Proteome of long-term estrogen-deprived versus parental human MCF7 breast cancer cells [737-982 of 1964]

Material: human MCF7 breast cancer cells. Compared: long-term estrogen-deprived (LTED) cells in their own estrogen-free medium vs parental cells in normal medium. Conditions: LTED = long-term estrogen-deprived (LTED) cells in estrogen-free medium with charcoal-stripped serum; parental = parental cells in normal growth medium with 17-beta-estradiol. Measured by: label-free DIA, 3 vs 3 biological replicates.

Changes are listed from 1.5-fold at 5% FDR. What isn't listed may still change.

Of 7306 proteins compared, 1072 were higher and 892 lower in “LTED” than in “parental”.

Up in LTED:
Transcription elongation factor A protein-like 1 (TCEAL1) | 2.4-fold, 3/3 agree
H(+)/Cl(-) exchange transporter 3 (CLCN3) | 2.3-fold, 3/3 agree
Histone H1.4 (H1-4) | 2.3-fold, 3/3 agree
Mitochondrial glutamate carrier 2 (SLC25A18) | 2.3-fold, 3/3 agree
Vacuolar ATPase assembly integral membrane protein VMA21 (VMA21) | 2.3-fold, 3/3 agree
Protein phosphatase 3 catalytic subunit alpha (PPP3CA) | 2.3-fold, 3/3 agree
GTP cyclohydrolase 1 feedback regulatory protein (GCHFR) | 2.3-fold, 3/3 agree
eIF5-mimic protein 1 (BZW2) | 2.3-fold, 3/3 agree
LIM and SH3 domain protein 1 (LASP1) | 2.3-fold, 3/3 agree
Zinc finger protein 280D (ZNF280D) | 2.3-fold, 3/3 agree
Ubiquitin carboxyl-terminal hydrolase 25 (USP25) | 2.3-fold, 3/3 agree
CD44 antigen (CD44) | 2.3-fold, 3/3 agree
ATP-citrate synthase (ACLY) | 2.3-fold, 3/3 agree
Forkhead box protein P1 (FOXP1) | 2.3-fold, 3/3 agree
S phase cyclin A-associated protein in the endoplasmic reticulum (SCAPER) | 2.3-fold, 3/3 agree
Arylamine N-acetyltransferase 1 (NAT1) | 2.3-fold, 3/3 agree
DNA-directed RNA polymerase I subunit RPA43 (POLR1F) | 2.3-fold, 3/3 agree
N-sulphoglucosamine sulphohydrolase (SGSH) | 2.3-fold, 3/3 agree
ORM1-like protein 2 (ORMDL2) | 2.3-fold, 3/3 agree
Ras-related protein Rab-20 (RAB20) | 2.3-fold, 3/3 agree
Ferroptosis suppressor protein 1 (AIFM2) | 2.3-fold, 3/3 agree
POTE ankyrin domain family member I (POTEI) | 2.3-fold, 3/3 agree
TBC1 domain family member 2A (TBC1D2) | 2.3-fold, 3/3 agree
Protein FAM219B (FAM219B) | 2.3-fold, 3/3 agree
Rho GTPase-activating protein 18 (ARHGAP18) | 2.3-fold, 3/3 agree
P2X purinoceptor 4 (P2RX4) | 2.3-fold, 3/3 agree
Receptor tyrosine-protein kinase erbB-2 (ERBB2) | 2.3-fold, 3/3 agree
Choline transporter-like protein 2 (SLC44A2) | 2.3-fold, 3/3 agree
BTB/POZ domain-containing protein KCTD21 (KCTD21) | 2.3-fold, 3/3 agree
Death-associated protein 1 (DAP) | 2.3-fold, 3/3 agree
Opioid growth factor receptor-like protein 1 (OGFRL1) | 2.3-fold, 3/3 agree
1-phosphatidylinositol 4,5-bisphosphate phosphodiesterase delta-1 (PLCD1) | 2.3-fold, 2/2 agree
Myosin light chain 6B (MYL6B) | 2.3-fold, 3/3 agree
Dephospho-CoA kinase domain-containing protein (DCAKD) | 2.3-fold, 3/3 agree
SH3 domain-containing kinase-binding protein 1 (SH3KBP1) | 2.3-fold, 3/3 agree
Podocalyxin (PODXL) | 2.3-fold, 3/3 agree
HEAT repeat-containing protein 5A (HEATR5A) | 2.3-fold, 3/3 agree
Peroxisomal targeting signal 2 receptor (PEX7) | 2.3-fold, 3/3 agree
DALR anticodon-binding domain-containing protein 3 (DALRD3) | 2.3-fold, 3/3 agree
StAR-related lipid transfer protein 3 (STARD3) | 2.3-fold, 3/3 agree
Transmembrane protein 106B (TMEM106B) | 2.3-fold, 3/3 agree
Microspherule protein 1 (MCRS1) | 2.3-fold, 3/3 agree
Procathepsin L (CTSL) | 2.3-fold, 3/3 agree
Ribokinase (RBKS) | 2.3-fold, 3/3 agree
Syndetin (VPS50) | 2.2-fold, 3/3 agree
Serine/threonine-protein kinase N3 (PKN3) | 2.2-fold, 3/3 agree
Neuropilin-1 (NRP1) | 2.2-fold, 3/3 agree
UBAP1-MVB12-associated (UMA)-domain containing protein 1 (UMAD1) | 2.2-fold, 3/3 agree
Syntenin-1 (SDCBP) | 2.2-fold, 3/3 agree
5-aminolevulinate synthase, non-specific, mitochondrial (ALAS1) | 2.2-fold, 3/3 agree
TRIO and F-actin-binding protein (TRIOBP) | 2.2-fold, 3/3 agree
Broad substrate specificity ATP-binding cassette transporter ABCG2 (ABCG2) | 2.2-fold, 3/3 agree
Glutathione hydrolase 7 (GGT7) | 2.2-fold, 3/3 agree
Splicing regulator ARVCF (ARVCF) | 2.2-fold, 3/3 agree
Phospholipid-transporting ATPase IC (ATP8B1) | 2.2-fold, 3/3 agree
EKC/KEOPS complex subunit LAGE3 (LAGE3) | 2.2-fold, 3/3 agree
FERM domain-containing protein 6 (FRMD6) | 2.2-fold, 3/3 agree
Protein EOLA1 (EOLA1/EOLA2) | 2.2-fold, 3/3 agree
Galectin-3 (LGALS3) | 2.2-fold, 3/3 agree
Polypeptide N-acetylgalactosaminyltransferase 12 (GALNT12) | 2.2-fold, 3/3 agree
MORF4 family associated protein 1 like 2 (MRFAP1L2) | 2.2-fold, 3/3 agree
Peroxisomal acyl-coenzyme A oxidase 3 (ACOX3) | 2.2-fold, 3/3 agree
Kinesin-like protein KIF13B (KIF13B) | 2.2-fold, 3/3 agree
Regulator of microtubule dynamics protein 1 (RMDN1) | 2.2-fold, 3/3 agree
Arf-GAP with dual PH domain-containing protein 1 (ADAP1) | 2.2-fold, 3/3 agree
Transcription factor Sp4 (SP4) | 2.2-fold, 3/3 agree
ProSAAS (PCSK1N) | 2.2-fold, 3/3 agree
Membrane-bound acylglycerophosphatidylinositol O-acyltransferase MBOAT7 (MBOAT7) | 2.2-fold, 3/3 agree
Ras-related protein Rab-24 (RAB24) | 2.2-fold, 3/3 agree
Unconventional myosin-VI (MYO6) | 2.2-fold, 3/3 agree
Leucine-rich repeat and calponin homology domain-containing protein 4 (LRCH4) | 2.2-fold, 3/3 agree
Optineurin (OPTN) | 2.2-fold, 3/3 agree
Mevalonate kinase (MVK) | 2.2-fold, 3/3 agree
Protein KHNYN (KHNYN) | 2.2-fold, 3/3 agree
NTF2-related export protein 2 (NXT2) | 2.2-fold, 3/3 agree
Guanine nucleotide-binding protein G(I)/G(S)/G(O) subunit gamma-12 (GNG12) | 2.2-fold, 3/3 agree
Proteasome maturation protein (POMP) | 2.2-fold, 3/3 agree
Lipase maturation factor 2 (LMF2) | 2.2-fold, 3/3 agree
Solute carrier family 67 member A1 (SLC67A1) | 2.2-fold, 3/3 agree
Asparagine synthetase [glutamine-hydrolyzing] (ASNS) | 2.2-fold, 3/3 agree
Dolichyl-diphosphooligosaccharide--protein glycosyltransferase subunit TUSC3 (TUSC3) | 2.2-fold, 3/3 agree
Squalene monooxygenase (SQLE) | 2.2-fold, 3/3 agree
Receptor-interacting serine/threonine-protein kinase 2 (RIPK2) | 2.2-fold, 3/3 agree
Epimerase family protein SDR39U1 (SDR39U1) | 2.1-fold, 3/3 agree
Tropomyosin alpha-1 chain (TPM1) | 2.1-fold, 3/3 agree
Microsomal glutathione S-transferase 1 (MGST1) | 2.1-fold, 3/3 agree
Copine-2 (CPNE2) | 2.1-fold, 3/3 agree
Syntaxin-12 (STX12) | 2.1-fold, 3/3 agree
SPATS2-like protein (SPATS2L) | 2.1-fold, 3/3 agree
Serine/threonine-protein kinase TAO3 (TAOK3) | 2.1-fold, 3/3 agree
EPM2A-interacting protein 1 (EPM2AIP1) | 2.1-fold, 3/3 agree
Vacuolar fusion protein MON1 homolog B (MON1B) | 2.1-fold, 3/3 agree
Palmitoyltransferase ZDHHC21 (ZDHHC21) | 2.1-fold, 3/3 agree
5'-AMP-activated protein kinase subunit beta-1 (PRKAB1) | 2.1-fold, 3/3 agree
Ribosomal protein eL42-like (RPL36AL) | 2.1-fold, 3/3 agree
Cullin-4B (CUL4B) | 2.1-fold, 3/3 agree
Calcium-dependent secretion activator 2 (CADPS2) | 2.1-fold, 3/3 agree
Acylphosphatase-2 (ACYP2) | 2.1-fold, 3/3 agree
Diphosphomevalonate decarboxylase (MVD) | 2.1-fold, 3/3 agree
Shugoshin 1 (SGO1) | 2.1-fold, 3/3 agree
Paralemmin-3 (PALM3) | 2.1-fold, 3/3 agree
Cohesin subunit SA-2 (STAG2) | 2.1-fold, 3/3 agree
Leucine-rich repeat flightless-interacting protein 2 (LRRFIP2) | 2.1-fold, 3/3 agree
DNA topoisomerase 2-beta (TOP2B) | 2.1-fold, 3/3 agree
Uncharacterized protein C11orf52 (C11orf52) | 2.1-fold, 3/3 agree
Uncharacterized protein MISP3 (MISP3) | 2.1-fold, 3/3 agree
Small integral membrane protein 12 (SMIM12) | 2.1-fold, 3/3 agree
Lanosterol 14-alpha demethylase (CYP51A1) | 2.1-fold, 3/3 agree
PRKC apoptosis WT1 regulator protein (PAWR) | 2.1-fold, 3/3 agree
Kelch domain-containing protein 2 (KLHDC2) | 2.1-fold, 3/3 agree
2,4-dienoyl-CoA reductase [(3E)-enoyl-CoA-producing], mitochondrial (DECR1) | 2.1-fold, 3/3 agree
Epididymis-specific alpha-mannosidase (MAN2B2) | 2.1-fold, 3/3 agree
Transmembrane protein 230 (TMEM230) | 2.1-fold, 3/3 agree
Disco-interacting protein 2 homolog B (DIP2B) | 2.1-fold, 3/3 agree
Gamma-glutamylcyclotransferase (GGCT) | 2.1-fold, 3/3 agree
Apoptotic protease-activating factor 1 (APAF1) | 2.1-fold, 3/3 agree
Supervillin (SVIL) | 2.1-fold, 3/3 agree
WD repeat-containing protein 44 (WDR44) | 2.1-fold, 3/3 agree
Plakophilin-4 (PKP4) | 2.1-fold, 3/3 agree
Peroxisomal membrane protein 4 (PXMP4) | 2.1-fold, 3/3 agree
Phosphatidylinositol 4-kinase type 2-beta (PI4K2B) | 2.1-fold, 3/3 agree
Lysophospholipid acyltransferase 5 (LPCAT3) | 2.1-fold, 3/3 agree
Protein rogdi homolog (ROGDI) | 2.1-fold, 3/3 agree

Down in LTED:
Copper homeostasis protein cutC homolog (CUTC) | 2-fold, 3/3 agree
Protein cordon-bleu (COBL) | 2-fold, 3/3 agree
Translationally-controlled tumor protein (TPT1) | 2-fold, 3/3 agree
Histone deacetylase 2 (HDAC2) | 2-fold, 3/3 agree
60S ribosome subunit biogenesis protein NIP7 homolog (NIP7) | 1.9-fold, 3/3 agree
U3 small nucleolar RNA-associated protein 18 homolog (UTP18) | 1.9-fold, 3/3 agree
G2/mitotic-specific cyclin-B1 (CCNB1) | 1.9-fold, 3/3 agree
Sodium-dependent multivitamin transporter (SLC5A6) | 1.9-fold, 3/3 agree
Protein unc-13 homolog D (UNC13D) | 1.9-fold, 3/3 agree
Proline-rich protein 11 (PRR11) | 1.9-fold, 3/3 agree
Hyaluronan mediated motility receptor (HMMR) | 1.9-fold, 3/3 agree
Muskelin (MKLN1) | 1.9-fold, 3/3 agree
Putative pre-mRNA-splicing factor ATP-dependent RNA helicase DHX32 (DHX32) | 1.9-fold, 3/3 agree
Junction-mediating and -regulatory protein (JMY) | 1.9-fold, 3/3 agree
Protein LTV1 homolog (LTV1) | 1.9-fold, 3/3 agree
Probable ATP-dependent RNA helicase DDX49 (DDX49) | 1.9-fold, 3/3 agree
Condensin-2 complex subunit G2 (NCAPG2) | 1.9-fold, 3/3 agree
Diphthine methyl ester synthase (DPH5) | 1.9-fold, 3/3 agree
Protein disulfide-isomerase TMX3 (TMX3) | 1.9-fold, 3/3 agree
WD repeat-containing protein 41 (WDR41) | 1.9-fold, 3/3 agree
Kelch repeat and BTB domain-containing protein 6 (KBTBD6) | 1.9-fold, 3/3 agree
Nucleotide exchange factor SIL1 (SIL1) | 1.9-fold, 3/3 agree
Tubulin beta-3 chain (TUBB3) | 1.9-fold, 3/3 agree
Disintegrin and metalloproteinase domain-containing protein 15 (ADAM15) | 1.9-fold, 3/3 agree
Dual specificity protein phosphatase 23 (DUSP23) | 1.9-fold, 3/3 agree
Basigin (BSG) | 1.9-fold, 3/3 agree
Folylpolyglutamate synthase, mitochondrial (FPGS) | 1.9-fold, 3/3 agree
Zinc finger protein 507 (ZNF507) | 1.9-fold, 2/2 agree
Nuclear receptor 2C2-associated protein (NR2C2AP) | 1.9-fold, 3/3 agree
Serine/threonine-protein phosphatase CPPED1 (CPPED1) | 1.9-fold, 3/3 agree
DNA replication ATP-dependent helicase/nuclease DNA2 (DNA2) | 1.9-fold, 3/3 agree
Tripartite motif-containing protein 59 (TRIM59) | 1.9-fold, 3/3 agree
Queuine tRNA-ribosyltransferase catalytic subunit 1 (QTRT1) | 1.9-fold, 3/3 agree
Protein disulfide isomerase CRELD2 (CRELD2) | 1.9-fold, 3/3 agree
ATP-dependent RNA helicase SUPV3L1, mitochondrial (SUPV3L1) | 1.9-fold, 3/3 agree
Na(+)/H(+) exchange regulatory cofactor NHE-RF1 (NHERF1) | 1.9-fold, 3/3 agree
G patch domain-containing protein 4 (GPATCH4) | 1.9-fold, 3/3 agree
Ribosomal RNA small subunit methyltransferase NEP1 (EMG1) | 1.9-fold, 3/3 agree
Zinc finger protein 106 (ZNF106) | 1.9-fold, 3/3 agree
ATP-binding cassette sub-family F member 2 (ABCF2) | 1.9-fold, 3/3 agree
U3 small nucleolar ribonucleoprotein protein MPP10 (MPHOSPH10) | 1.9-fold, 3/3 agree
Ubiquitin-conjugating enzyme E2 T (UBE2T) | 1.9-fold, 3/3 agree
rRNA methyltransferase 2, mitochondrial (MRM2) | 1.9-fold, 3/3 agree
Protein ERGIC-53 (LMAN1) | 1.9-fold, 3/3 agree
Anaphase-promoting complex subunit 7 (ANAPC7) | 1.9-fold, 3/3 agree
DnaJ homolog subfamily A member 1 (DNAJA1) | 1.9-fold, 3/3 agree
Prolyl 3-hydroxylase OGFOD1 (OGFOD1) | 1.9-fold, 3/3 agree
Bridge-like lipid transfer protein family member 2 (BLTP2) | 1.9-fold, 3/3 agree
Serine/threonine-protein kinase RIO2 (RIOK2) | 1.9-fold, 3/3 agree
Lysine-specific demethylase RSBN1L (RSBN1L) | 1.9-fold, 3/3 agree
Succinate dehydrogenase cytochrome b560 subunit, mitochondrial (SDHC) | 1.9-fold, 3/3 agree
Diacylglycerol kinase theta (DGKQ) | 1.9-fold, 3/3 agree
H/ACA ribonucleoprotein complex non-core subunit NAF1 (NAF1) | 1.9-fold, 3/3 agree
Homer protein homolog 2 (HOMER2) | 1.9-fold, 3/3 agree
BAG family molecular chaperone regulator 3 (BAG3) | 1.9-fold, 3/3 agree
Torsin-3A (TOR3A) | 1.9-fold, 3/3 agree
Leukocyte receptor cluster member 9 (LENG9) | 1.9-fold, 3/3 agree
Guanine nucleotide-binding protein-like 3-like protein (GNL3L) | 1.9-fold, 3/3 agree
Gamma-glutamyl hydrolase (GGH) | 1.9-fold, 3/3 agree
Interferon regulatory factor 2 (IRF2) | 1.8-fold, 3/3 agree
Mitochondrial potassium channel ATP-binding subunit (ABCB8) | 1.8-fold, 3/3 agree
UPF0711 protein C18orf21 (C18orf21) | 1.8-fold, 3/3 agree
Dual specificity protein kinase CLK4 (CLK4) | 1.8-fold, 3/3 agree
Putative ribosome-binding factor A, mitochondrial (RBFA) | 1.8-fold, 3/3 agree
Mothers against decapentaplegic homolog 4 (SMAD4) | 1.8-fold, 3/3 agree
RNA-binding protein NOB1 (NOB1) | 1.8-fold, 3/3 agree
Nondiscriminating glutamyl-tRNA synthetase EARS2, mitochondrial (EARS2) | 1.8-fold, 3/3 agree
Cytochrome b-c1 complex subunit 7 (UQCRB) | 1.8-fold, 3/3 agree
Ribosome biogenesis protein BMS1 homolog (BMS1) | 1.8-fold, 3/3 agree
MRN complex-interacting protein (MRNIP) | 1.8-fold, 3/3 agree
Ribosome biogenesis protein NOP53 (NOP53) | 1.8-fold, 3/3 agree
Serine protease HTRA2, mitochondrial (HTRA2) | 1.8-fold, 3/3 agree
DNA-directed RNA polymerase, mitochondrial (POLRMT) | 1.8-fold, 3/3 agree
Glutamine and serine-rich protein 1 (QSER1) | 1.8-fold, 3/3 agree
Glutaredoxin-1 (GLRX) | 1.8-fold, 3/3 agree
Pre-rRNA-processing protein TSR1 homolog (TSR1) | 1.8-fold, 3/3 agree
Membrane-associated tyrosine- and threonine-specific cdc2-inhibitory kinase (PKMYT1) | 1.8-fold, 3/3 agree
Synapse-associated protein 1 (SYAP1) | 1.8-fold, 3/3 agree
Flap endonuclease GEN homolog 1 (GEN1) | 1.8-fold, 3/3 agree
WD repeat-containing protein 46 (WDR46) | 1.8-fold, 3/3 agree
Thioredoxin domain-containing protein 17 (TXNDC17) | 1.8-fold, 3/3 agree
AP-1 complex subunit sigma-2 (AP1S2) | 1.8-fold, 3/3 agree
Bifunctional methylenetetrahydrofolate dehydrogenase/cyclohydrolase, mitochondrial (MTHFD2) | 1.8-fold, 3/3 agree
Ribosome production factor 1 (RPF1) | 1.8-fold, 3/3 agree
Mitochondrial coenzyme A diphosphatase NUDT8 (NUDT8) | 1.8-fold, 3/3 agree
Prohibitin 1 (PHB1) | 1.8-fold, 3/3 agree
Cytoplasmic aconitate hydratase (ACO1) | 1.8-fold, 3/3 agree
snRNA-activating protein complex subunit 1 (SNAPC1) | 1.8-fold, 3/3 agree
Peptidyl-prolyl cis-trans isomerase F, mitochondrial (PPIF) | 1.8-fold, 3/3 agree
GPI ethanolamine phosphate transferase 3, catalytic subunit (PIGO) | 1.8-fold, 3/3 agree
ATPase family AAA domain-containing protein 3B (ATAD3B) | 1.8-fold, 3/3 agree
Protein S100-A16 (S100A16) | 1.8-fold, 3/3 agree
ATP-binding cassette sub-family E member 1 (ABCE1) | 1.8-fold, 3/3 agree
Cysteine desulfurase (NFS1) | 1.8-fold, 3/3 agree
Eukaryotic translation initiation factor 2D (EIF2D) | 1.8-fold, 3/3 agree
Protein ARK2N (ARK2N) | 1.8-fold, 3/3 agree
Ubiquitin-ribosomal protein eL40 fusion protein (UBA52) | 1.8-fold, 3/3 agree
WW domain-containing oxidoreductase (WWOX) | 1.8-fold, 3/3 agree
Protein SDA1 homolog (SDAD1) | 1.8-fold, 3/3 agree
Complex I intermediate-associated protein 30, mitochondrial (NDUFAF1) | 1.8-fold, 3/3 agree
Putative ATP-dependent RNA helicase DHX57 (DHX57) | 1.8-fold, 3/3 agree
Chromodomain-helicase-DNA-binding protein 1 (CHD1) | 1.8-fold, 3/3 agree
Programmed cell death protein 2-like (PDCD2L) | 1.8-fold, 3/3 agree
Ribose-5-phosphate isomerase (RPIA) | 1.8-fold, 3/3 agree
Large ribosomal subunit protein mL52 (MRPL52) | 1.8-fold, 3/3 agree
182 kDa tankyrase-1-binding protein (TNKS1BP1) | 1.8-fold, 3/3 agree
Lysine--tRNA ligase (KARS1) | 1.8-fold, 3/3 agree
Protein YAE1 homolog (YAE1) | 1.8-fold, 3/3 agree
Asparaginyl-tRNA synthetase (NARS2) | 1.8-fold, 3/3 agree
Centrosomal protein of 41 kDa (CEP41) | 1.8-fold, 3/3 agree
Protein ecdysoneless homolog (ECD) | 1.8-fold, 3/3 agree
DNA polymerase alpha catalytic subunit (POLA1) | 1.8-fold, 3/3 agree
Endonuclease domain-containing 1 protein (ENDOD1) | 1.8-fold, 3/3 agree
FMR1-interacting protein NUFIP2 (NUFIP2) | 1.8-fold, 3/3 agree
Coronin-1C (CORO1C) | 1.8-fold, 3/3 agree
Elongation factor 1-gamma (EEF1G) | 1.8-fold, 3/3 agree
BTB/POZ domain-containing protein KCTD15 (KCTD15) | 1.8-fold, 3/3 agree
Carboxypeptidase D (CPD) | 1.8-fold, 3/3 agree
Nucleolar protein 6 (NOL6) | 1.8-fold, 3/3 agree
Lysine-specific demethylase 4B (KDM4B) | 1.8-fold, 3/3 agree
Adenylyl cyclase-associated protein 2 (CAP2) | 1.8-fold, 3/3 agree
Methyl-CpG-binding domain protein 1 (MBD1) | 1.8-fold, 3/3 agree
Ribosomal RNA processing protein 1 homolog A (RRP1) | 1.8-fold, 3/3 agree